Title: Effect of fur deletion on the anaerobic proteome of uropathogenic Escherichia coli CFT073 [1-192 of 385]

The ferric uptake regulator Fur binds ferrous iron and represses genes for iron acquisition. It also represses the small RNA RyhB, which blocks translation of many iron-containing proteins. Here, a fur deletion mutant of the uropathogenic strain CFT073 was compared with its wild-type parent, both grown anaerobically in iron-sufficient glucose minimal medium. Because Fur is absent, the mutant behaves as if it were starved for iron even though iron is present.

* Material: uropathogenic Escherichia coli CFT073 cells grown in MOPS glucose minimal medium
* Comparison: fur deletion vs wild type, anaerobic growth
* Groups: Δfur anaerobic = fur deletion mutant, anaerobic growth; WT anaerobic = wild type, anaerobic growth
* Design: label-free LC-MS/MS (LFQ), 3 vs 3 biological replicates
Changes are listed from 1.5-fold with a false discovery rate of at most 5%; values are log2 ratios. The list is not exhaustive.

Of 2643 proteins compared, 203 were higher and 182 lower in “Δfur anaerobic” than in “WT anaerobic”.

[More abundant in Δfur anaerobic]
iroB (Enterobactin C-glucosyltransferase): +13.7, 3/3 agree, q=9e-06; c2482 (Putative outer membrane receptor for iron compound or colicin): +12.8, 3/3 agree, q=0.006; chuA (Outer membrane heme/hemoglobin receptor): +12.4, 3/3 agree, q=2e-05; chuT (Putative Periplasmic binding protein): +12.3, 3/3 agree, q=0.001; chuW (Putative oxygen independent coproporphyrinogen III oxidase): +12.0, 3/3 agree, q=3e-05; iucB (IucB protein): +11.4, 3/3 agree, q=0.0001; mchC (MchC protein): +10.5, 3/3 agree, q=9e-05; yddB (TonB-dependent receptor plug domain-containing protein): +10.4, 3/3 agree, q=2e-05; fes (Iron(III) enterobactin esterase): +10.2, 3/3 agree, q=0.002; iroN (Siderophore receptor IroN): +10.0, 3/3 agree, q=5e-05; fepA (Ferrienterobactin receptor): +9.4, 3/3 agree, q=1e-05; entF (Enterobactin synthase component F): +8.9, 3/3 agree, q=1e-05; entH (Proofreading thioesterase EntH): +8.9, 3/3 agree, q=1e-05; iucD (IucD protein): +8.7, 3/3 agree, q=9e-06; yddA (Inner membrane ABC transporter ATP-binding protein YddA): +8.6, 3/3 agree, q=1e-05; iucC (IucC protein): +8.6, 3/3 agree, q=0.0001; entB (Enterobactin synthase component B): +8.5, 3/3 agree, q=1e-05; c3610 (Putative receptor): +8.3, 3/3 agree, q=9e-06; chuY (NAD(P)-binding domain-containing protein): +8.3, 3/3 agree, q=3e-06; iucA (IucA protein): +8.1, 3/3 agree, q=0.0003; nrdE (Ribonucleoside-diphosphate reductase): +8.0, 3/3 agree, q=0.0001; c5174 (Putative iron-regulated outer membrane virulence protein): +7.9, 3/3 agree, q=5e-05; c2423 (Putataive AraC type regulator): +7.7, 3/3 agree, q=4e-05; iutA (Ferric aerobactin receptor): +7.4, 3/3 agree, q=7e-06; chuX (Heme utilization cystosolic carrier protein HutX): +7.3, 3/3 agree, q=2e-06; entE (Enterobactin synthase component E): +7.0, 3/3 agree, q=8e-06; entC (Isochorismate synthase EntC): +7.0, 3/3 agree, q=0.01; yncE (Uncharacterized protein YncE): +6.8, 3/3 agree, q=9e-07; entA (2,3-dihydro-2,3-dihydroxybenzoate dehydrogenase): +6.8, 3/3 agree, q=7e-06; pqqL (Probable zinc protease pqqL): +6.6, 3/3 agree, q=8e-05.
hmuV (Hemin import ATP-binding protein HmuV): +6.4, 3/3 agree, q=0.0005; iroD (Iron(III) salmochelin esterase): +6.3, 3/3 agree, q=5e-05; c3774 (Ferric enterobactin transport ATP-binding protein fepC): +6.1, 3/3 agree, q=0.0002; c1220 (Phospho-2-dehydro-3-deoxyheptonate aldolase): +5.8, 3/3 agree, q=4e-05; iroE (Apo-salmochelin esterase): +5.7, 3/3 agree, q=0.002; sitB (SitB protein): +5.7, 3/3 agree, q=0.002; ybdZ (Enterobactin biosynthesis protein YbdZ): +5.7, 3/3 agree, q=0.0005; sitA (SitA protein): +5.6, 3/3 agree, q=0.0002; iroC (ATP binding cassette (ABC) transporter homolog): +5.5, 3/3 agree, q=4e-05; mchD (RTX toxin-activating lysine-acyltransferase): +5.5, 3/3 agree, q=0.0008; exbD (Biopolymer transport protein ExbD): +5.3, 3/3 agree, q=0.0001; fhuC (Iron(3+)-hydroxamate import ATP-binding protein FhuC): +5.3, 3/3 agree, q=0.001; c2419 (Putative anthranilate synthase): +4.8, 3/3 agree, q=0.003; tonB (Protein TonB): +4.8, 3/3 agree, q=0.002; fhuA (Ferrichrome outer membrane transporter/phage receptor): +4.5, 3/3 agree, q=0.001; rpiB (Ribose-5-phosphate isomerase B): +4.4, 2/2 agree, q=0.0004; efeO (Iron uptake system component EfeO): +4.3, 3/3 agree, q=1e-06; nrdF (Ribonucleoside-diphosphate reductase 2 subunit beta): +4.2, 3/3 agree, q=0.01; exbB (Biopolymer transport protein ExbB): +4.1, 3/3 agree, q=3e-06; c3770 (MurR/RpiR family transcriptional regulator): +4.0, 3/3 agree, q=0.0006; fepB (Ferric enterobactin-binding periplasmic protein FepB): +3.9, 3/3 agree, q=0.0004; feoA (Fe(2+) transport protein A): +3.9, 3/3 agree, q=0.0002; yojI (ABC transporter ATP-binding/permease protein YojI): +3.8, 3/3 agree, q=9e-05; chuS (Putative heme/hemoglobin transport protein): +3.8, 3/3 agree, q=1e-05; feoB (Fe(2+) transporter FeoB): +3.7, 3/3 agree, q=1e-05; efeB (Deferrochelatase): +3.6, 3/3 agree, q=0.0002; mchE (Microcin H47 secretion protein): +3.5, 3/3 agree, q=0.004; feoC (Probable [Fe-S]-dependent transcriptional repressor): +3.4, 3/3 agree, q=0.002; gpmA (2,3-bisphosphoglycerate-dependent phosphoglycerate mutase): +3.4, 3/3 agree, q=2e-07; c3771 (Putative iron compound-binding protein of ABC transporter family): +3.4, 3/3 agree, q=0.006.
c2457 (Putative amidase): +2.9, 3/3 agree, q=0.01; fepE (Ferric enterobactin transport protein FepE): +2.9, 3/3 agree, q=8e-05; narK (Nitrate/nitrite antiporter NarK): +2.7, 3/3 agree, q=0.008; c2461 (Carrier domain-containing protein): +2.7, 3/3 agree, q=0.02; yqjH (NADPH-dependent ferric-chelate reductase): +2.6, 3/3 agree, q=0.0009; c2469 (Putative polyketide synthase): +2.6, 3/3 agree, q=0.01; mdtC (Multidrug resistance protein MdtC): +2.5, 3/3 agree, q=0.003; c2460 (Putative polyketide synthase): +2.3, 3/3 agree, q=0.007; c2459 (Putative peptide synthetase): +2.3, 3/3 agree, q=0.04; c2463 ([acyl-carrier-protein] S-malonyltransferase): +2.2, 3/3 agree, q=0.02; c2455 (Putative peptide synthetase): +2.1, 3/3 agree, q=0.002; c2464 (3-sulfinopropanoyl-CoA desulfinase): +2.1, 3/3 agree, q=0.02; sodA (Superoxide dismutase [Mn]): +2.0, 3/3 agree, q=0.001; c1761 (Acriflavine resistance protein A): +2.0, 3/3 agree, q=0.04; rpoS (RNA polymerase sigma factor RpoS): +2.0, 3/3 agree, q=0.002; zntA (P-type Zn(2+) transporter): +1.9, 3/3 agree, q=9e-05; csgD (CsgBAC operon transcriptional regulatory protein): +1.9, 3/3 agree, q=0.04; nac (Nitrogen assimilation regulatory protein nac): +1.9, 3/3 agree, q=0.007; c2470 (Putative peptide/polyketide synthase): +1.8, 3/3 agree, q=0.04; baeS (histidine kinase): +1.8, 3/3 agree, q=0.002; c2458 (Putative peptide synthetase): +1.8, 3/3 agree, q=0.004; adhP (alcohol dehydrogenase): +1.7, 3/3 agree, q=0.008; bioA (Adenosylmethionine-8-amino-7-oxononanoate aminotransferase): +1.7, 3/3 agree, q=0.0007; ynhD (Probable ATP-dependent transporter sufC): +1.7, 3/3 agree, q=0.005; mdtA (Multidrug resistance protein MdtA): +1.7, 3/3 agree, q=0.0006; c0413 (Putative aldo/keto reductase): +1.6, 3/3 agree, q=0.008; c3736 (Putative enzyme): +1.6, 3/3 agree, q=0.03; glnK (Nitrogen regulatory protein GlnK): +1.6, 3/3 agree, q=0.006; mdtB (Multidrug resistance protein MdtB): +1.5, 3/3 agree, q=0.0007; mdtE (Multidrug resistance protein MdtE): +1.5, 3/3 agree, q=9e-05.
yeaH (UPF0229 protein YeaH): +1.5, 3/3 agree, q=0.004; c2468 (Putative polyketide synthase): +1.5, 3/3 agree, q=0.008; yiaG (Uncharacterized HTH-type transcriptional regulator YiaG): +1.5, 3/3 agree, q=0.003; c1273 (Antigen 43): +1.4, 3/3 agree, q=0.008; mdtF (Multidrug resistance protein MdtF): +1.4, 3/3 agree, q=0.0007; ybiX (PKHD-type hydroxylase YbiX): +1.3, 3/3 agree, q=0.006.

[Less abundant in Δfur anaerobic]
fur (Ferric uptake regulation protein): -11.4, 2/2 agree, q=0.0003; ynfF (Probable dimethyl sulfoxide reductase chain ynfF): -9.3, 3/3 agree, q=1e-05; dmsA (Dimethyl sulfoxide reductase DmsA): -7.8, 3/3 agree, q=1e-05; lpxP (Lipid A biosynthesis palmitoleoyltransferase): -6.6, 3/3 agree, q=0.002; cspB (Cold shock-like protein cspB): -6.0, 3/3 agree, q=0.0002; cspG (Cold shock-like protein CspG): -5.2, 3/3 agree, q=0.001; cspI (Cold shock-like protein CspI): -4.8, 3/3 agree, q=0.002; hybO (Hydrogenase-2 small chain): -4.7, 3/3 agree, q=0.0004; hycG (Formate hydrogenlyase subunit 7): -4.5, 3/3 agree, q=0.002; hybA (Hydrogenase-2 operon protein hybA): -4.5, 3/3 agree, q=8e-05; hydN (Electron transport protein HydN): -4.4, 2/2 agree, q=0.001; papA_2 (PapA protein): -4.0, 3/3 agree, q=0.03; ynfG (Probable anaerobic dimethyl sulfoxide reductase chain YnfG): -3.7, 3/3 agree, q=6e-05; dppB (Dipeptide transport system permease protein DppB): -3.7, 3/3 agree, q=0.0002; sodB (Superoxide dismutase [Fe]): -3.4, 2/2 agree, q=0.004; cspA (Cold shock protein CspA): -3.2, 3/3 agree, q=0.006; moaD (Molybdopterin synthase sulfur carrier subunit): -3.2, 2/2 agree, q=0.03; dmsB (Anaerobic dimethyl sulfoxide reductase chain B): -3.2, 3/3 agree, q=0.003.
narZ (nitrate reductase (quinone)): -3.2, 3/3 agree, q=0.0009; F7-2 (F7-2 fimbrial protein): -2.9, 3/3 agree, q=0.03; oppB (Oligopeptide transport system permease protein OppB): -2.8, 3/3 agree, q=0.001; narJ (Nitrate reductase molybdenum cofactor assembly chaperone NarJ): -2.8, 3/3 agree, q=0.01; dppF (Dipeptide transport ATP-binding protein dppF): -2.8, 3/3 agree, q=1e-05; hycF (Formate hydrogenlyase subunit 6): -2.8, 2/2 agree, q=0.02; narY (Respiratory nitrate reductase 2 beta chain): -2.8, 3/3 agree, q=0.0003; dppD (ABC-type dipeptide transporter): -2.6, 3/3 agree, q=2e-06; hycA (Formate hydrogenlyase regulatory protein HycA): -2.5, 2/2 agree, q=0.006; hypB (Hydrogenase maturation factor HypB): -2.5, 3/3 agree, q=0.0003; ygiQ (UPF0313 protein YgiQ): -2.4, 3/3 agree, q=0.0004; nanA2 (N-acetylneuraminate lyase 2): -2.3, 3/3 agree, q=0.006; c0946 (Conserved hypothetical protein CHP02391 domain-containing protein): -2.2, 3/3 agree, q=0.01; c3568 (Pentapeptide MXKDX repeat protein): -2.2, 3/3 agree, q=0.03; yjiM (Putative dehydratase subunit YjiM): -2.1, 3/3 agree, q=0.0001; glcF (Glycolate oxidase iron-sulfur subunit): -2.1, 3/3 agree, q=0.03; sdhB (Succinate dehydrogenase iron-sulfur subunit): -2.1, 3/3 agree, q=4e-05; c0933 (Uncharacterized protein): -2.1, 3/3 agree, q=3e-05.
papGII (Fimbrial adhesin PapGII): -2.0, 3/3 agree, q=0.04; yfaZ (Uncharacterized protein): -2.0, 3/3 agree, q=0.005; hybE (Hydrogenase-2 operon protein HybE): -2.0, 3/3 agree, q=0.006; hypD (Hydrogenase maturation factor HypD): -1.9, 3/3 agree, q=0.001; fumB (Fumarate hydratase class I): -1.9, 3/3 agree, q=0.002; hycB (Formate hydrogenlyase subunit 2): -1.9, 3/3 agree, q=0.008; cybC (Soluble cytochrome b562): -1.9, 3/3 agree, q=0.0003; dps (DNA protection during starvation protein): -1.9, 3/3 agree, q=0.0002; tcyP (L-cystine transporter TcyP): -1.9, 3/3 agree, q=2e-05; oppC (Oligopeptide transport system permease protein OppC): -1.8, 3/3 agree, q=0.0003; gatA (PTS system galactitol-specific EIIA component): -1.8, 2/2 agree, q=0.04; ydiJ (D-2-hydroxyglutarate dehydrogenase): -1.8, 3/3 agree, q=1e-05; hycE (Formate hydrogenlyase subunit 5): -1.8, 3/3 agree, q=0.02; nuoG (NADH-quinone oxidoreductase subunit G): -1.8, 3/3 agree, q=1e-05; fumA (Fumarate hydratase class I, aerobic): -1.8, 3/3 agree, q=0.004; yjiL (Uncharacterized protein YjiL): -1.8, 3/3 agree, q=0.005; oppD (Oligopeptide transport ATP-binding protein oppD): -1.7, 3/3 agree, q=0.0001; ydjN (Hypothetical symporter ydjN): -1.7, 3/3 agree, q=0.0002.
hybC (Hydrogenase-2 large chain): -1.7, 3/3 agree, q=6e-05; c5382 (DUF91 domain-containing protein): -1.7, 3/3 agree, q=0.03; sdhA (Succinate dehydrogenase flavoprotein subunit): -1.7, 3/3 agree, q=9e-05; frdA (Fumarate reductase flavoprotein subunit): -1.7, 3/3 agree, q=2e-05; oppF (Oligopeptide transport ATP-binding protein oppF): -1.7, 3/3 agree, q=4e-05; pitA (Low-affinity inorganic phosphate transporter PitA): -1.6, 3/3 agree, q=0.0001; deaD (ATP-dependent RNA helicase DeaD): -1.6, 3/3 agree, q=0.02; ydfK (Qin prophage DNA-binding transcriptional regulator): -1.6, 3/3 agree, q=0.01; nuoF (NADH-quinone oxidoreductase subunit F): -1.6, 3/3 agree, q=1e-05; nuoE (NADH-quinone oxidoreductase subunit E): -1.6, 3/3 agree, q=6e-05; narP (Nitrate/nitrite response regulator protein NarP): -1.6, 3/3 agree, q=0.006; nuoB (NADH-quinone oxidoreductase subunit B): -1.6, 3/3 agree, q=8e-05; nuoC (NADH-quinone oxidoreductase subunit C/D): -1.6, 3/3 agree, q=2e-05; iscS (Cysteine desulfurase IscS): -1.6, 3/3 agree, q=5e-05; c0335 (PTS EIIB type-2 domain-containing protein): -1.6, 3/3 agree, q=0.002; sdaC (Serine transporter SdaC): -1.6, 3/3 agree, q=0.02; c5215 (DNA2/NAM7 helicase helicase domain-containing protein): -1.5, 3/3 agree, q=0.004; c2158 (Sulfurtransferase): -1.5, 3/3 agree, q=2e-05.
ftnA (Bacterial non-heme ferritin): -1.5, 3/3 agree, q=9e-05; nuoI (NADH-quinone oxidoreductase subunit I): -1.5, 3/3 agree, q=0.001; ilvB (Acetolactate synthase isozyme 1 large subunit): -1.5, 3/3 agree, q=0.0006; maa (Maltose O-acetyltransferase): -1.5, 3/3 agree, q=0.003; c5081 (Putative conserved protein): -1.5, 3/3 agree, q=0.005; rpoH (RNA polymerase sigma factor RpoH): -1.5, 3/3 agree, q=0.01; hybD (Hydrogenase 2 maturation protease): -1.5, 3/3 agree, q=0.01; aegA (Putative oxidoreductase AegA): -1.5, 3/3 agree, q=0.002; ynfE (Putative dimethyl sulfoxide reductase chain ynfE): -1.4, 3/3 agree, q=0.009; ilvN (Acetolactate synthase isozyme 1 small subunit): -1.4, 3/3 agree, q=0.001; oppA (Periplasmic oligopeptide-binding protein OppA): -1.4, 3/3 agree, q=0.0004; waaL (Lipid A-core, surface polymer ligase): -1.4, 3/3 agree, q=0.007; napC (Cytochrome c-type protein NapC): -1.4, 3/3 agree, q=0.009; fdx (2Fe-2S ferredoxin): -1.4, 3/3 agree, q=0.002; frdB (Fumarate reductase iron-sulfur subunit): -1.3, 3/3 agree, q=0.0002; yheT (AB hydrolase-1 domain-containing protein): -1.3, 3/3 agree, q=0.009; menI (1,4-dihydroxy-2-naphthoyl-CoA hydrolase): -1.3, 3/3 agree, q=0.0005; iscU (Iron-sulfur cluster assembly scaffold protein IscU): -1.3, 3/3 agree, q=0.0002.
c4735 (Acetolactate synthase): -1.3, 3/3 agree, q=0.009; gltP (Proton/glutamate-aspartate symporter): -1.3, 3/3 agree, q=0.02; kpsF (Arabinose 5-phosphate isomerase KpsF): -1.3, 3/3 agree, q=0.03; bioB (Biotin synthase): -1.3, 3/3 agree, q=0.0002; cysI (Sulfite reductase [NADPH] hemoprotein beta-component): -1.3, 3/3 agree, q=0.0002; c5426 (DUF262 domain-containing protein): -1.2, 3/3 agree, q=0.03.

The largest increases are in siderophore systems: enterobactin synthesis and uptake (ent, fepA, fes), salmochelin (iroB, iroN), aerobactin (iuc, iutA), and the heme receptor and transport system ChuA-ChuT, several of which lie on pathogenicity islands. Iron-using proteins fall, including the iron superoxide dismutase SodB (a classic RyhB target), DMSO reductase, hydrogenase-2 and formate hydrogenlyase, while the manganese enzyme SodA rises. Many folds run into the thousands because these proteins are near the detection limit in the wild type, so the size of such folds is not a precise measure.